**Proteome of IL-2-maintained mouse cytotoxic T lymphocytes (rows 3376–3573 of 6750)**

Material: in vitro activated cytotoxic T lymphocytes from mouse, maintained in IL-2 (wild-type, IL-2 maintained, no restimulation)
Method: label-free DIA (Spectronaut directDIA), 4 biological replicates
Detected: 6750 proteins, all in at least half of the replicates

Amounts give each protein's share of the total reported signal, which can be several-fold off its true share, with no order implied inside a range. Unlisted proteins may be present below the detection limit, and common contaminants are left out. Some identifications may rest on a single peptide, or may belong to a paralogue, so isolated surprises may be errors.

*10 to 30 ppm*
L-aminoadipate-semialdehyde dehydrogenase-phosphopantetheinyl transferase (Aasdhppt)
ATP-dependent translocase ABCB1 (Abcb1a)
Activator of basal transcription 1 (Abt1)
Tartrate-resistant acid phosphatase type 5 (Acp5)
Disintegrin and metalloproteinase domain-containing protein 10 (Adam10)
ArfGAP with dual PH domains 1 (Adap1)
aldose reductase (Akr1b10)
Delta-1-pyrroline-5-carboxylate dehydrogenase, mitochondrial (Aldh4a1)
Ankyrin repeat domain-containing protein 13A (Ankrd13a)
ADP-ribosylation factor GTPase-activating protein 1 (Arfgap1)
E3 ubiquitin-protein ligase ARIH2 (Arih2)
Armadillo repeat-containing protein 1 (Armc1)
V-type proton ATPase subunit D (Atp6v1d)
Aurora kinase A (Aurka)
Advillin (Avil)
Lys-63-specific deubiquitinase BRCC36 (Brcc3)
Splicing factor Cactin (Cactin)
Chromobox protein homolog 1 (Cbx1)
Coiled-coil domain-containing protein 86 (Ccdc86)
Coiled-coil domain-containing protein 93 (Ccdc93)
Vacuolar fusion protein CCZ1 homolog (Ccz1)
T-cell-specific surface glycoprotein CD28 (Cd28)
Complement component C1q receptor (Cd93)
Codanin-1 (Cdan1)
Translation initiation factor eIF2 assembly protein (Cdc123)
Cell division cycle-associated 7-like protein (Cdca7l)
Cyclin-dependent kinase 5 (Cdk5)
Centrosome-associated protein CEP250 (Cep250)
Cilia- and flagella-associated protein 36 (Cfap36)
Chromosome alignment-maintaining phosphoprotein 1 (Champ1)
Chromodomain-helicase-DNA-binding protein 1 (Chd1)
Cholesin (Chlsn)
Cytokine-inducible SH2-containing protein (Cish)
H(+)/Cl(-) exchange transporter 3 (Clcn3)
Protein CLEC16A (Clec16a)
C-type lectin domain family 2 member D (Clec2d)
Polyribonucleotide 5'-hydroxyl-kinase Clp1 (Clp1)
Cytokine receptor-like factor 2 (Crlf2)
Cystathionine gamma-lyase (Cth)
Ubiquitin carboxyl-terminal hydrolase CYLD (Cyld)
L-xylulose reductase (Dcxr)
DNA damage-binding protein 2 (Ddb2)
DENN domain-containing protein 4B (Dennd4b)
Microprocessor complex subunit DGCR8 (Dgcr8)
Dynein axonemal assembly factor 10 (Dnaaf10)
DnaJ homolog subfamily C member 10 (Dnajc10)
DnaJ homolog subfamily C member 21 (Dnajc21)
Diphthine methyl ester synthase (Dph5)
Dipeptidyl peptidase 8 (Dpp8)
Histone-lysine N-methyltransferase EHMT2 (Ehmt2)
Eukaryotic translation initiation factor 4E type 3 (Eif4e3)
Eukaryotic translation initiation factor 4E transporter (Eif4enif1)
RNA polymerase II elongation factor ELL (Ell)
Protein 4.1 (Epb41)
General transcription and DNA repair factor IIH helicase/translocase subunit XPB (Ercc3)
Splicing factor ESS-2 homolog (Ess2)
Protein C-ets-1 (Ets1)
Fermitin family homolog 2 (Fermt2)
Forkhead box protein P1 (Foxp1)
Alpha-ketoglutarate-dependent dioxygenase FTO (Fto)
Polypeptide N-acetylgalactosaminyltransferase 6 (Galnt6)
Gamma-glutamyl hydrolase (Ggh)
DNA replication complex GINS protein PSF1 (Gins1)
Guanine nucleotide-binding protein-like 3-like protein (Gnl3l)
GPI-anchor transamidase component GPAA1 (Gpaa1)
Protein Aster-A (Gramd1a)
Glutathione synthetase (Gss)
H-2 class I histocompatibility antigen, D-37 alpha chain (H2-T23)
Protein HGH1 homolog (Hgh1)
Protein HIRA (Hira)
HIRA-interacting protein 3 (Hirip3)
Inducible T-cell costimulator (Icos)
Gamma-interferon-inducible lysosomal thiol reductase (Ifi30)
Zinc finger protein Aiolos (Ikzf3)
INO80 complex subunit E (Ino80e)
Integrator complex subunit 14 (Ints14)
Interferon regulatory factor 8 (Irf8)
Interferon-stimulated 20 kDa exonuclease-like 2 (Isg20l2)
Integrin alpha-6 (Itga6)
Integral membrane protein 2B (Itm2b)
Influenza virus NS1A-binding protein homolog (Ivns1abp)
Tyrosine-protein kinase JAK1 (Jak1)
Bifunctional arginine demethylase and lysyl-hydroxylase JMJD6 (Jmjd6)
Transcription factor JunB (Junb)
Histone acetyltransferase KAT7 (Kat7)
Katanin p60 ATPase-containing subunit A1 (Katna1)
Protein KHNYN (Khnyn)
GTPase KRas (Kras)
Inner nuclear membrane protein Man1 (Lemd3)
Mitogen-activated protein kinase 9 (Mapk9)
Mitochondrial antiviral-signaling protein (Mavs)
Methyl-CpG-binding protein 2 (Mecp2)
N(6)-adenosine-methyltransferase catalytic subunit METTL3 (Mettl3)
55 kDa erythrocyte membrane protein (Mpp1)
Mitochondrial inner membrane protein Mpv17 (Mpv17)
Large ribosomal subunit protein uL1m (Mrpl1)
Large ribosomal subunit protein uL24m (Mrpl24)
Large ribosomal subunit protein mL38 (Mrpl38)
Large ribosomal subunit protein mL62 (Mrpl58)
Small ribosomal subunit protein bS16m (Mrps16)
Small ribosomal subunit protein uS2m (Mrps2)
Small ribosomal subunit protein mS35 (Mrps35)
Ribosome-recycling factor, mitochondrial (Mrrf)
Phosphatidylinositol-3-phosphate phosphatase MTMR1 (Mtmr1)
Phosphatidylinositol-3,5-bisphosphate 3-phosphatase MTMR2 (Mtmr2)
Phosphatidylinositol-3,5-bisphosphate 3-phosphatase MTMR6 (Mtmr6)
Methionine synthase (Mtr)
Neutrophil cytosol factor 4 (Ncf4)
Nck-associated protein 1 (Nckap1)
NADH dehydrogenase [ubiquinone] 1 beta subcomplex subunit 6 (Ndufb6)
Neurofilament heavy polypeptide (Nefh)
NFATC2-interacting protein (Nfatc2ip)
Nischarin (Nisch)
Putative methyltransferase NSUN7 (Nsun7)
ADP-ribose glycohydrolase OARD1 (Oard1)
Protein odr-4 homolog (Odr4)
Origin recognition complex subunit 2 (Orc2)
Origin recognition complex subunit 4 (Orc4)
Protein mono-ADP-ribosyltransferase PARP10 (Parp10)
mRNA (2'-O-methyladenosine-N(6)-)-methyltransferase (Pcif1)
cGMP-inhibited 3',5'-cyclic phosphodiesterase 3B (Pde3b)
Protein pelota homolog (Pelo)
Profilin-3 (Pfn3)
Piezo-type mechanosensitive ion channel component 1 (Piezo1)
Putative phospholipase B-like 2 (Plbd2)
GDP-fucose protein O-fucosyltransferase 1 (Pofut1)
DNA-directed RNA polymerase subunit (Polr3a)
Protein phosphatase 1F (Ppm1f)
Serine/threonine-protein phosphatase 2A 56 kDa regulatory subunit epsilon isoform (Ppp2r5e)
cAMP-dependent protein kinase type II-beta regulatory subunit (Prkar2b)
Pre-mRNA-splicing factor 18 (Prpf18)
tRNA pseudouridine synthase Pus10 (Pus10)
Queuine tRNA-ribosyltransferase catalytic subunit 1 (Qtrt1)
Rab GTPase-activating protein 1-like (Rabgap1l)
RAF proto-oncogene serine/threonine-protein kinase (Raf1)
Ras association domain-containing protein 5 (Rassf5)
Reticulocalbin-3 (Rcn3)
Ribosomal oxygenase 1 (Riox1)
E3 ubiquitin-protein ligase RNF31 (Rnf31)
RRP15-like protein (Rrp15)
RWD domain-containing protein 4 (Rwdd4)
Histone deacetylase complex subunit SAP130 (Sap130)
Protein scribble homolog (Scrib)
Selenide, water dikinase 2 (Sephs2)
Sphingosine-1-phosphate phosphatase 1 (Sgpp1)
NAD-dependent protein deacetylase sirtuin-7 (Sirt7)
Sodium-coupled neutral amino acid symporter 2 (Slc38a2)
SWI/SNF-related matrix-associated actin-dependent regulator of chromatin subfamily A containing DEAD/H box 1 (Smarcad1)
Transcription factor Sp1 (Sp1)
28S rRNA (uridine-N(3))-methyltransferase (Spout1)
S1 RNA-binding domain-containing protein 1 (Srbd1)
Splicing regulatory glutamine/lysine-rich protein 1 (Srek1)
SLIT-ROBO Rho GTPase-activating protein 2 (Srgap2)
StAR-related lipid transfer protein 4 (Stard4)
Spermatid perinuclear RNA-binding protein (Strbp)
Striatin-3 (Strn3)
Syntaxin-4 (Stx4)
Syntaxin-5 (Stx5)
Syntaxin-binding protein 5 (Stxbp5)
ATP-dependent RNA helicase SUPV3L1, mitochondrial (Supv3l1)
Synergin gamma (Synrg)
Threonine--tRNA ligase, mitochondrial (Tars2)
TBC1 domain family, member 22B (Tbc1d22b)
TBC1 domain family member 9B (Tbc1d9b)
Transcription factor Dp-1 (Tfdp1)
Mitochondrial import inner membrane translocase subunit Tim17-B (Timm17b)
Thioredoxin-related transmembrane protein 2 (Tmx2)
TNFAIP3-interacting protein 1 (Tnip1)
Toll-interacting protein (Tollip)
Mitochondrial import receptor subunit TOM22 homolog (Tomm22)
Trafficking protein particle complex subunit 12 (Trappc12)
Trafficking protein particle complex subunit 5 (Trappc5)
E3 ubiquitin-protein ligase TRIM33 (Trim33)
tRNA methyltransferase 10 homolog C (Trmt10c)
Pre-rRNA-processing protein TSR2 homolog (Tsr2)
Tubulin beta-1 chain (Tubb1)
Terminal uridylyltransferase 7 (Tut7)
Ubiquitin-conjugating enzyme E2 G1 (Ube2g1)
Ubiquitin-conjugating enzyme E2 Q1 (Ube2q1)
Ubiquitin-protein ligase E3C (Ube3c)
Ubiquitin conjugation factor E4 A (Ube4a)
Ubiquitin-like protein 3 (Ubl3)
UBX domain-containing protein 2B (Ubxn2b)
UBX domain-containing protein 4 (Ubxn4)
Ufm1-specific protease 2 (Ufsp2)
UDP-glucose 6-dehydrogenase (Ugdh)
Regulator of nonsense transcripts 2 (Upf2)
Unconventional prefoldin RPB5 interactor (Uri1)
Ubiquitin carboxyl-terminal hydrolase 34 (Usp34)
Ubiquitin carboxyl-terminal hydrolase 36 (Usp36)
Vacuolar protein sorting-associated protein 45 (Vps45)
WD repeat and FYVE domain-containing protein 1 (Wdfy1)
Exportin-6 (Xpo6)
Protein YIPF3 (Yipf3)
3'-5' RNA helicase YTHDC2 (Ythdc2)
Zinc finger CCCH domain-containing protein 13 (Zc3h13)
Zinc finger, MYND-type containing 8 (Zmynd8)
Protein zwilch homolog (Zwilch)